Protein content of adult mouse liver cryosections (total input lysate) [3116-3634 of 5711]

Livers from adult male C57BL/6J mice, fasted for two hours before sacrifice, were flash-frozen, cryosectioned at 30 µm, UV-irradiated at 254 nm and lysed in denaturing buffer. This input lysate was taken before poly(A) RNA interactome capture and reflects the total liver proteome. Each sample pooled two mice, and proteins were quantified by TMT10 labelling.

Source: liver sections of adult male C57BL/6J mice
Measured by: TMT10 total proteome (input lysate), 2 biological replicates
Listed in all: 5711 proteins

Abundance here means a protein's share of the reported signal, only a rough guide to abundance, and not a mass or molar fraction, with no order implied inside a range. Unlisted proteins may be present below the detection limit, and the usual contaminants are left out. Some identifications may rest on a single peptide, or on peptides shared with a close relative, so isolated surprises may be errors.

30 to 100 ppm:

4930438A08Rik
A0A075B5X8 – Protein Ighv8-12
Abhd17c
Abi1
Abi2
Acp2
Actr1b
Adam10
Adck1
Ajm1
Alad
Aldh18a1
Alg10b
Alg11
Anapc2
Anxa13
Apip
Apoo
Aqp8
Arap1
Arf5
Arfip1
Arhgap29
Arhgap44
Asap2
Atp7a
Bag5
Becn1
Bod1l
Bok
Brd2
Bsdc1
Btd
Cacna1e
Cacybp
Capg
Cav1
Cbx5
Ccdc51
Ccdc9
Ccny
Cd38
Cdc123
Cdc16
Cdc5l
Cdhr2
Cds2
Chchd6
Chkb
Chmp3
Chp1
Chpt1
Chuk
Ciao1
Cmtm4
Cntn2
Colec12
Cops6
Cops7a
Copz2
Coq5
Cpb2
Crip2
Csf1r
Csnk2b
Ctbs
Ctif
Ctss
Cwc22
Cybb
Cyp2c67
Cyp4a14
D17H6S53E
Dcaf5
Dctn5
Derl2
Dhrs11
Dio1
Dmd
Dmtn
Dnah2
Dnajc25
Dop1b
Dusp3
Edf1
Efr3b
Eipr1
Endog
Evi5l
F11
F9
Faf1
Fam210b
Fam98b
Fastkd2
Fcn1
Fhl1
Fkbp11
Fmr1
Frmd8
Fyco1
Galns
Gamt
Gba2
Gbp2
Gde1
Gdpd1
Get3
Git1
Git2
Gltp
Glyr1
Gmppa
Golga7
Gpc1
Hsdl1
Ighg2c
Iglon5
Ints3
Ints4
Ints8
Itgb2
Lad1
Lancl1
Lmod1
Lrrc57
Lrrc8c
Map2k4
Map3k4
Mapk8ip3
Micall1
Mif
Miga2
Mthfd1l
Mtm1
Mtmr9
Mycbp2
Myl12b
Naa16
Naxe
Ndufa3
Nectin2
Neu1
Nfia
Niban2
Nmi
Nup188
Pak1ip1
Pard3
Parp3
Paxbp1
Pck2
Pdcd6
Pde8a
Pelp1
Pex14
Pex3
Pex7
Pgrmc1
Phpt1
Pip4k2a
Pithd1
Pkd2
Pld4
Plekhf2
Plpp3
Plvap
Ppox
Ppp4r3a
Ppt2
Prdm2
Prex1
Prps2
Psmd8
Ptdss1
Ptms
Ptprj
Pxmp4
Pxn
Rab5a
Rap1b
Rasa3
Raver1
Retreg3
Rftn2
Rictor
Rpa1
Rpia
Rsrc1
S1pr1
Sash1
Sc5d
Scaf1
Scn1b
Sdhc
Serpina1b
Sik3
Slc17a5
Slc22a5
Slc25a46
Slc30a10
Slc35b2
Slc43a1
Slc9a3r2
Slc9a6
Smyd5
Sncg
Snrpa1
Snrpd1
Snx14
Snx30
Sort1
Sos1
Spata5
Sri
Srpk2
Srr
Stat6
Sumo2
Syt7
Tax1bp1
Tceb1
Tdrd3
Tgfbrap1
Timm17b
Timm21
Tiprl
Tmed9
Tmem106b
Tmem11
Tmem163
Tmem19
Tmem201
Tmem245
Tmem30a
Tmem63b
Tmem86b
Tmx1
Tomm40l
Trip6
Trmt1l
Tspan14
Tspan9
Ubxn6
Uhrf1bp1
Vamp5
Vps4b
Vps8
Vsig4
Wdr26
Wdr33
Wipi1
Wwox
Xrn2
Yy1
Zc3h4
Zyg11b

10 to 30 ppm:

2210016L21Rik
5730455P16Rik
Abcb6
Abcd2
Abhd3
Abl2
Acsl3
Adar
Adgrb1
Adipoq
Adnp
Ahi1
Ahnak2
Anp32e
Anxa1
Ap1ar
Apc
Apod
Arhgef16
Arpc3
Atg9a
Atp6ap1
Avl9
B2m
Bcas3
C1galt1c1
Cabs1
Calcrl
Camk1
Camk4
Camkk2
Capza1
Card11
Carhsp1
Casr
Ccdc127
Ccdc58
Ccz1
Cdhr5
Cep76
Cntnap4
Cog2
Cog6
Col12a1
Col4a4
Commd3
Commd7
Copz1
Cpd
Crp
Cyp2u1
Dcaf1
Ddhd1
Ddx47
Dgkz
Dhrs13
Dhx38
Diras1
Dock10
Dock5
Dync1i1
Dyrk2
Efhd2
Egf
Ehbp1
Ehmt2
Elmo2
Elmo3
Elmod1
Elovl1
Emc8
Etnk1
Ewsr1
Exosc9
Fam3c
Fat1
Fbll1
Fmnl2
Fsd1l
Fut8
Gabarapl1
Galc
Gas2
Gfus
Gga1
Gmfb
Gnai1
Gorasp2
Gpr89
Grm7
Gtf2h2
Gucy1a1
H2-D1
Hapln2
Herc1
Hfe
Hpgd
Hspa1l
Hspb6
Ifitm3
Igbp1
Ighv1-76
Iglv1
Il6st
Inppl1
Irs2
Itch
Itga5
Itgb5
Itpa
Itpka
Jam2
Kpna2
Ldlrap1
Lmf2
Luc7l
Lyar
Magi3
Mapk9
Mdm1
Mertk
Mfap1
Mgat2
Mrpl44
Msi2
Mtr
Mvk
Myo1e
Nadk
Ncoa7
Ndufa11
Ndufab1
Ndufaf3
Ndufaf5
Ndufaf7
Ndufc2
Nek7
Nek9
Ngef
Npc1
Nr3c1
Nucb1
Oga
Ogfod3
Ogfr
Os9
Osbpl1a
Osbpl6
Oscp1
P18528
Pank2
Papd5
Papss1
Patj
Pcdh7
Pdk1
Pdlim1
Pdp1
Pdpk1
Pgm5
Phc3
Phf6
Phlpp1
Pikfyve
Pip5k1c
Plcd1
Plin4
Plpp1
Plxdc2
Pmm1
Poglut3
Ppil4
Ppp2r2a
Ppp2r5e
Ppp6r1
Ppp6r2
Prkar2b
Prkg1
Prmt5
Prom1
Prps1l1
Psmd4
Psmd9
Psme3ip1
Ptcd2
Ptpmt1
Ptprf
Pycr2
Qsox2
Rab13
Rab2b
Rab43
Rab4b
Rab5b
Rad21
Ranbp10
Rangap1
Rbfox2
Rbp4
Rdh14
Rin3
Rnps1
Rras2
Rrp15
Scaf11
Scap
Serinc3
Sgk2
Sh3glb1
Sis
Skic3
Slc25a14
Slc25a24
Slc25a51
Slc30a9
Slc4a3
Slc7a8
Slc9a1
Smad4
Smap1
Smcr8
Smg5
Snx3
Sorbs3
Sp100
Spon1
Src
Srek1ip1
Strn4
Synpo
Tanc1
Tbc1d1
Tbc1d2b
Tbc1d5
Tbce
Thbs1
Tm7sf2
Tmem192
Tnpo2
Tp53bp1
Tpm2
Trappc11
Trappc3
Trim32
Trim34a
Trmt10c
Trmu
Txndc12
Txndc9
Ube2e2
Ube3c
Ubqln1
Uchl3
Vma21
Vmn2r105
Wdr18
Wls
Wwp1
Xiap
Xpo4
Xpo6
Znf22